Title: PFP-BETA2 Pyrophosphate--fructose 6-phosphate 1-phosphotransferase subunit beta 2 in Arabidopsis thaliana [F4JGR5]

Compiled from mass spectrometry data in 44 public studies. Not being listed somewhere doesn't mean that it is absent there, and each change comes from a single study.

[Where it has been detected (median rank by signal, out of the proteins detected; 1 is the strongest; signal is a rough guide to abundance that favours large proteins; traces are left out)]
  leaf epidermis (Arabidopsis thaliana with Fusarium graminearum): #1100 of 3600 (1 study)
  leaf epidermis: #1200 of 3700 (1 study)
  leaf: #1300 of 3000 (9 studies, middle half 1100 to 1600)
  whole plant: #1700 of 4600 (5 studies, 1400 to 4400)
  shoot: #1800 of 4400 (5 studies, 1300 to 1900)
  seedling: #1700 of 4100 (12 studies, middle half 1400 to 2000)
  seedling (Arabidopsis thaliana with Actinacidiphila cocklensis): #1400 of 2400 (1 study)
  seedling (Arabidopsis thaliana with Actinacidiphila bryophytorum): #1400 of 2400 (1 study)
  root: #2300 of 5500 (4 studies, 1700 to 3400)
  rosette: #1900 of 3100 (4 studies, 1100 to 2400)
  cultured cells: #2500 of 5100 (2 studies, 1100 to 3900)
  cell suspension culture: #2600 of 4800 (1 study)
  seed: #5100 of 7800 (1 study)

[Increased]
  G. diazotrophicus PAL5 volatiles (21 days) vs no volatiles [roots of Arabidopsis thaliana seedlings]: 1.7× (n=3)
  24 h white light vs 0 h (etiolated) [whole seedlings of Arabidopsis thaliana Col-0 grown 3 days in the dark]: 2.3× (n=3)
  48 h white light vs 0 h (etiolated) [whole seedlings of Arabidopsis thaliana Col-0 grown 3 days in the dark]: 3.1× (n=3)
  72 h white light vs 0 h (etiolated) [whole seedlings of Arabidopsis thaliana Col-0 grown 3 days in the dark]: 4.5× (n=3)
  96 h white light vs 0 h (etiolated) [whole seedlings of Arabidopsis thaliana Col-0 grown 3 days in the dark]: 6× (n=3)
  light-grown vs dark-grown [Arabidopsis thaliana cell suspension cultures]: 1.9× (n=4)
  carbon starvation vs control with carbon, in atg7 knockout [Arabidopsis thaliana plants]: 1.5× (n=4)
  carbon starvation vs control with carbon, in atg8 nine-gene mutant [Arabidopsis thaliana plants]: 1.9× (n=4)

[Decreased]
  phosphate vs phosphate-starved [Arabidopsis thaliana suspension cell cultures]: 3.2× (n=4)
  phosphite vs phosphate-starved [Arabidopsis thaliana suspension cell cultures]: 1.8× (n=4)
  phosphate vs phosphite [Arabidopsis thaliana suspension cell cultures]: 1.8× (n=4)
  cold (5 °C, 7 days) at low light vs 20 °C at standard light, both with dexamethasone [leaves of hydroponically grown Arabidopsis thaliana plants carrying dexamethasone-inducible Agrobacterium ipt (DEX:IPT)]: 2.6×
  pNHP2 line vs wild type [leaves of 28-day-old Arabidopsis thaliana plants]: 1.6× (n=3)
  lincomycin vs untreated, in Col-0 [6-day-old Arabidopsis thaliana Col-0 seedlings]: 1.7× (n=3)
  nitrogen starvation vs control with nitrogen [Arabidopsis thaliana Col-0 plants]: 1.9× (n=4)

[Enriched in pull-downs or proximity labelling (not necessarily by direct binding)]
  MKK2-TurboID pull-down vs TurboID alone [streptavidin-enriched biotinylated proteins from aerial parts of estradiol-induced transgenic Arabidopsis thaliana plants]: quantified only in MKK2-TurboID (n=3)